TG 10:0_12:0_12:0

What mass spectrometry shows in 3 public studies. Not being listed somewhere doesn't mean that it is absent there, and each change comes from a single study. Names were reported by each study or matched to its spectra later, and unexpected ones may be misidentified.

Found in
• superior frontal grey matter (Homo sapiens)	1 study
• superior frontal white matter (Homo sapiens)	1 study
• superior parietal grey matter (Homo sapiens)	1 study
• superior parietal white matter (Homo sapiens)	1 study
• blood (Homo sapiens)	1 study
• ear skin (Mus musculus)	1 study
• white adipose tissue (Mus musculus)	1 study